Mucin-21 (MUC21), Homo sapiens

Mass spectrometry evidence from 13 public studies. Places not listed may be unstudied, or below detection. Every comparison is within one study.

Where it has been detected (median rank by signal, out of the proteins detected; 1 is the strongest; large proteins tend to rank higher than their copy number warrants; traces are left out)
buccal epithelial cells	rank 140 of 440 (1 study)
esophagus	rank 630 of 2100 (5 studies, 80 to 1100)
saliva (microbial community with Homo sapiens)	rank 680 of 1200 (2 studies, 480 to 890)
amniotic fluid cells	rank 1300 of 2700 (1 study)
skin organoid epidermis	rank 4400 of 7100 (1 study)

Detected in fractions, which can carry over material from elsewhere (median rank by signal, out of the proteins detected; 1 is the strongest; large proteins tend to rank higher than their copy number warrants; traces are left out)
MCF10A cells, extracellular vesicles	rank 120 of 2100 (1 study)
amniotic fluid, extracellular vesicles	rank 720 of 3400 (2 studies, 190 to 1300)

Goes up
extracellular vesicles isolated from human amniotic fluid; term vs second trimester gestation: 4.2× (n=6)
fresh-frozen tumour tissue from patients with liver or bile duct cancers; hepatocellular carcinoma vs intrahepatic cholangiocarcinoma on normal liver: 5.9× (n=6)

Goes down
esophageal biopsies from people; active eosinophilic esophagitis vs controls without active disease: 2.9× (n=15)
esophageal biopsies from humans; Barrett's esophagus vs normal esophagus: 20× (n=5)
esophageal epithelial biopsies from adults; eosinophilic esophagitis vs healthy control: 2.2× (n=10)